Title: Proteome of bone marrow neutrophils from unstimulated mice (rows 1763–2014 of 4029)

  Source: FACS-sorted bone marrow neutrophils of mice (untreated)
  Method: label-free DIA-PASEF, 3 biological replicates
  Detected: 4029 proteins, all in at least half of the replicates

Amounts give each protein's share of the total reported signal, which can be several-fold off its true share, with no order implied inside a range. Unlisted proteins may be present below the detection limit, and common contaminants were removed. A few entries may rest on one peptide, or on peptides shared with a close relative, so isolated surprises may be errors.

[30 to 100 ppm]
  Aaas Aladin
  Abce1 ATP-binding cassette sub-family E member 1
  Acap1 Arf-GAP with coiled-coil, ANK repeat and PH domain-containing protein 1
  Acp6 Lysophosphatidic acid phosphatase type 6
  Agpat4 1-acyl-sn-glycerol-3-phosphate acyltransferase delta
  Aifm1 Apoptosis-inducing factor 1, mitochondrial
  Akr1e2 1,5-anhydro-D-fructose reductase
  Akt1 RAC-alpha serine/threonine-protein kinase
  Alcam CD166 antigen
  Aldh16a1 Aldehyde dehydrogenase family 16 member A1
  Aldh4a1 Delta-1-pyrroline-5-carboxylate dehydrogenase, mitochondrial
  Aqr RNA helicase aquarius
  Arap3 Arf-GAP with Rho-GAP domain, ANK repeat and PH domain-containing protein 3
  Arfgap2 ADP-ribosylation factor GTPase-activating protein 2
  Arfgef1 Brefeldin A-inhibited guanine nucleotide-exchange protein 1
  Arglu1 Arginine and glutamate-rich protein 1
  Arid1a AT-rich interactive domain-containing protein 1A
  Arid3a AT-rich interactive domain-containing protein 3A
  Arl11 ADP-ribosylation factor-like protein 11
  As3mt Arsenite methyltransferase
  Atad3a ATPase family AAA domain-containing protein 3A
  Atp13a1 Endoplasmic reticulum transmembrane helix translocase
  Atp5mk ATP synthase F(0) complex subunit k, mitochondrial
  Atp6v1c1 V-type proton ATPase subunit C 1
  Atp6v1h V-type proton ATPase subunit H
  Auh Methylglutaconyl-CoA hydratase, mitochondrial
  B4galt1 Beta-1,4-galactosyltransferase 1
  Bax Apoptosis regulator BAX
  Borcs6 BLOC-1-related complex subunit 6
  Btf3l4 Transcription factor BTF3 homolog 4
  Bzw2 eIF5-mimic protein 1
  Cab39 Calcium-binding protein 39
  Caprin1 Caprin-1
  Ccdc22 Coiled-coil domain-containing protein 22
  Ccdc62 Coiled-coil domain-containing protein 62
  Cdk11b Cyclin-dependent kinase 11B
  Cdv3 Protein CDV3
  Cers6 Ceramide synthase 6
  Chordc1 Cysteine and histidine-rich domain-containing protein 1
  Cisd2 CDGSH iron-sulfur domain-containing protein 2
  Ckb Creatine kinase B-type
  Clec5a C-type lectin domain family 5 member A
  Clec7a C-type lectin domain family 7 member A
  Cops4 COP9 signalosome complex subunit 4
  Cpt1a Carnitine O-palmitoyltransferase 1, liver isoform
  Creld2 Protein disulfide isomerase Creld2
  Crk Adapter molecule crk
  Csde1 Cold shock domain-containing protein E1
  Csnk2a1 Casein kinase II subunit alpha
  Ctbp2 C-terminal-binding protein 2
  Ctnna1 Catenin alpha-1
  Ctnna2 Catenin alpha-2
  Cul3 Cullin-3
  Cyb5b Cytochrome b5 type B
  Cyfip1 Cytoplasmic FMR1-interacting protein 1
  Dgat1 Diacylglycerol O-acyltransferase 1
  Dlg1 Disks large homolog 1
  Dnajb1 DnaJ homolog subfamily B member 1
  Dnajb6 DnaJ homolog subfamily B member 6
  Dnajc3 DnaJ homolog subfamily C member 3
  Dnajc9 DnaJ homolog subfamily C member 9
  Dnm1l Dynamin-1-like protein
  Dpysl3 Dihydropyrimidinase-related protein 3
  Drg2 Developmentally-regulated GTP-binding protein 2
  Ehd4 EH domain-containing protein 4
  Eif2a Eukaryotic translation initiation factor 2A
  Exosc9 Exosome complex component RRP45
  Far1 Fatty acyl-CoA reductase 1
  Farsb Phenylalanine--tRNA ligase beta subunit
  Fasn Fatty acid synthase
  Fkbp5 Peptidyl-prolyl cis-trans isomerase FKBP5
  Fmr1 Fragile X messenger ribonucleoprotein 1
  Fuca1 Tissue alpha-L-fucosidase
  Gak Cyclin-G-associated kinase
  Gapvd1 GTPase-activating protein and VPS9 domain-containing protein 1
  Gatm Glycine amidinotransferase, mitochondrial
  Gins3 DNA replication complex GINS protein PSF3
  Gm2a Ganglioside GM2 activator
  Grk6 G protein-coupled receptor kinase 6
  Grpel1 GrpE protein homolog 1, mitochondrial
  Gtpbp1 GTP-binding protein 1
  H1-2 Histone H1.2
  H2bc21/H2bc26/H2bu2 Histone H2B type 2-E
  Hmox1 Heme oxygenase 1
  Hook3 Protein Hook homolog 3
  Htatip2 Protein HTATIP2
  Idh3g Isocitrate dehydrogenase [NAD] subunit gamma 1, mitochondrial
  Ifit1 Antiviral innate immune response effector IFIT1
  Ipcef1 Interactor protein for cytohesin exchange factors 1
  Ipo7 Importin-7
  Isy1 Pre-mRNA-splicing factor ISY1 homolog
  Itgb3 Integrin beta-3
  Iws1 Protein IWS1 homolog
  Jpt2 Jupiter microtubule associated homolog 2
  Jup Junction plakoglobin
  Klc4 Kinesin light chain 4
  Kpna6 Importin subunit alpha-7
  Lamtor3 Ragulator complex protein LAMTOR3
  Larp1 La-related protein 1
  Lars1 Leucine--tRNA ligase, cytoplasmic
  Lpgat1 Acyl-CoA:lysophosphatidylglycerol acyltransferase 1
  Lsm3 U6 snRNA-associated Sm-like protein LSm3
  Lsm8 U6 snRNA-associated Sm-like protein LSm8
  Lst1 Leukocyte-specific transcript 1 protein
  Mafg Transcription factor MafG
  Man2b2 Epididymis-specific alpha-mannosidase
  Manba Beta-mannosidase
  Map7d1 MAP7 domain-containing protein 1
  Mbp Myelin basic protein
  Meaf6 Chromatin modification-related protein MEAF6
  Metap1 Methionine aminopeptidase 1
  Morc3 MORC family CW-type zinc finger protein 3
  Mpdu1 Mannose-P-dolichol utilization defect 1 protein
  Mpeg1 Macrophage-expressed gene 1 protein
  Mtco1 Cytochrome c oxidase subunit 1
  Myh14 Myosin-14
  Myh4 Myosin-4
  Myl9 Myosin regulatory light polypeptide 9
  Naxd ATP-dependent (S)-NAD(P)H-hydrate dehydratase
  Naxe NAD(P)H-hydrate epimerase
  Ncbp1 Nuclear cap-binding protein subunit 1
  Ncln BOS complex subunit NCLN
  Ncstn Nicastrin
  Ndrg1 Protein NDRG1
  Ndufs7 NADH dehydrogenase [ubiquinone] iron-sulfur protein 7, mitochondrial
  Necap2 Adaptin ear-binding coat-associated protein 2
  Nhlrc2 NHL repeat-containing protein 2
  Nipsnap3b Protein NipSnap homolog 3B
  Nomo1 BOS complex subunit NOMO1
  Nploc4 Nuclear protein localization protein 4 homolog
  Nsdhl Sterol-4-alpha-carboxylate 3-dehydrogenase, decarboxylating
  Nup107 Nuclear pore complex protein Nup107
  Nup133 Nuclear pore complex protein Nup133
  Nup214 Nuclear pore complex protein Nup214
  Ogt UDP-N-acetylglucosamine--peptide N-acetylglucosaminyltransferase 110 kDa subunit
  Os9 Protein OS-9
  Ostc Oligosaccharyltransferase complex subunit OSTC
  Oxct1 Succinyl-CoA:3-ketoacid coenzyme A transferase 1, mitochondrial
  Pacs1 Phosphofurin acidic cluster sorting protein 1
  Paf1 RNA polymerase II-associated factor 1 homolog
  Paox Peroxisomal N(1)-acetyl-spermine/spermidine oxidase
  Papss2 Bifunctional 3'-phosphoadenosine 5'-phosphosulfate synthase 2
  Parp1 Poly [ADP-ribose] polymerase 1
  Paxbp1 PAX3- and PAX7-binding protein 1
  Pcca Propionyl-CoA carboxylase alpha chain, mitochondrial
  Pdcl3 Phosducin-like protein 3
  Pdzd8 PDZ domain-containing protein 8
  Pef1 Peflin
  Pfkl ATP-dependent 6-phosphofructokinase, liver type
  Phospho1 Phosphoethanolamine/phosphocholine phosphatase
  Pin1 Peptidyl-prolyl cis-trans isomerase NIMA-interacting 1
  Pla2g4a Cytosolic phospholipase A2
  Plaa Phospholipase A-2-activating protein
  Plau Urokinase-type plasminogen activator
  Plcb2 1-phosphatidylinositol 4,5-bisphosphate phosphodiesterase beta-2
  Plcl2 Inactive phospholipase C-like protein 2
  Plek Pleckstrin
  Plod1 Procollagen-lysine,2-oxoglutarate 5-dioxygenase 1
  Plod2 Procollagen-lysine,2-oxoglutarate 5-dioxygenase 2
  Pml Protein PML
  Pof1b Protein POF1B
  Poldip3 Polymerase delta-interacting protein 3
  Polr2e DNA-directed RNA polymerases I, II, and III subunit RPABC1
  Ppa2 Inorganic pyrophosphatase 2, mitochondrial
  Ppm1a Protein phosphatase 1A
  Ppp2r5c Serine/threonine-protein phosphatase 2A 56 kDa regulatory subunit gamma isoform
  Pqbp1 Polyglutamine-binding protein 1
  Prp4k Serine/threonine-protein kinase PRP4 homolog
  Prpf4 U4/U6 small nuclear ribonucleoprotein Prp4
  Psmb3 Proteasome subunit beta type-3
  Ptpn12 Tyrosine-protein phosphatase non-receptor type 12
  Puf60 Poly(U)-binding-splicing factor PUF60
  Pxmp4 Peroxisomal membrane protein 4
  Pycr2 Pyrroline-5-carboxylate reductase 2
  Pycr3 Pyrroline-5-carboxylate reductase 3
  Pzp Pregnancy zone protein
  Qars1 Glutamine--tRNA ligase
  Rabep2 Rab GTPase-binding effector protein 2
  Rabif Guanine nucleotide exchange factor MSS4
  Ranbp3 Ran-binding protein 3
  Rbm15 RNA-binding protein 15
  Rcn2 Reticulocalbin-2
  Rcsd1 CapZ-interacting protein
  Rfc4 Replication factor C subunit 4
  Rims1 Regulating synaptic membrane exocytosis protein 1
  Rnf213 E3 ubiquitin-protein ligase RNF213
  Rpl29 Large ribosomal subunit protein eL29
  Rps6ka3 Ribosomal protein S6 kinase alpha-3
  Rraga Ras-related GTP-binding protein A
  Rras Ras-related protein R-Ras
  Rrm1 Ribonucleoside-diphosphate reductase large subunit
  Samd9l Sterile alpha motif domain-containing protein 9-like
  Sart1 U4/U6.U5 tri-snRNP-associated protein 1
  Sdcbp Syntenin-1
  Sdf4 45 kDa calcium-binding protein
  Sec61b Protein transport protein Sec61 subunit beta
  Sema4a Semaphorin-4A
  Serpina1a/Serpina1c Alpha-1-antitrypsin 1-1
  Serpinb6 Serpin B6
  Sf3a2 Splicing factor 3A subunit 2
  Sf3b4 Splicing factor 3B subunit 4
  Sf3b6 Splicing factor 3B subunit 6
  Sgpl1 Sphingosine-1-phosphate lyase 1
  Sgta Small glutamine-rich tetratricopeptide repeat-containing protein alpha
  Sirt2 NAD-dependent protein deacetylase sirtuin-2
  Slc35c1 GDP-fucose transporter 1
  Slc44a2 Choline transporter-like protein 2
  Slpi Antileukoproteinase
  Smarca4 SWI/SNF-related matrix-associated actin-dependent regulator of chromatin subfamily A member 4
  Smc4 Structural maintenance of chromosomes protein 4
  Smchd1 Structural maintenance of chromosomes flexible hinge domain-containing protein 1
  Sncg Gamma-synuclein
  Snrpb2 U2 small nuclear ribonucleoprotein B''
  Sntb2 Beta-2-syntrophin
  Snw1 SNW domain-containing protein 1
  Snx12 Sorting nexin-12
  Snx6 Sorting nexin-6
  Snx9 Sorting nexin-9
  Soat1 Sterol O-acyltransferase 1
  Srp68 Signal recognition particle subunit SRP68
  Srprb Signal recognition particle receptor subunit beta
  Stfa3 Stefin-3
  Stk24 Serine/threonine-protein kinase 24
  Stk38 Serine/threonine-protein kinase 38
  Stoml2 Stomatin-like protein 2, mitochondrial
  Sugp1 SURP and G-patch domain-containing protein 1
  Tbc1d1 TBC1 domain family member 1
  Tbc1d15 TBC1 domain family member 15
  Thoc2 THO complex subunit 2
  Tlr2 Toll-like receptor 2
  Tm9sf4 Transmembrane 9 superfamily member 4
  Tmcc1 Transmembrane and coiled-coil domains protein 1
  Tmco1 Calcium load-activated calcium channel
  Tmed2 Transmembrane emp24 domain-containing protein 2
  Tomm40 Mitochondrial import receptor subunit TOM40 homolog
  Tpp2 Tripeptidyl-peptidase 2
  Tsg101 Tumor susceptibility gene 101 protein
  Tspo Translocator protein
  Tst Thiosulfate sulfurtransferase
  Uap1 UDP-N-acetylhexosamine pyrophosphorylase
  Ube2d3/Ube2d2 Ubiquitin-conjugating enzyme E2 D3
  Ube2g2 Ubiquitin-conjugating enzyme E2 G2
  Ube3a Ubiquitin-protein ligase E3A
  Ubl4a Ubiquitin-like protein 4A
  Uqcr10 Cytochrome b-c1 complex subunit 9
  Uso1 General vesicular transport factor p115
  Usp7 Ubiquitin carboxyl-terminal hydrolase 7
  Vsir V-type immunoglobulin domain-containing suppressor of T-cell activation
  Vwa5a von Willebrand factor A domain-containing protein 5A
  Wdr77 Methylosome protein WDR77
  Yars1 Tyrosine--tRNA ligase, cytoplasmic
  Ythdf3 YTH domain-containing family protein 3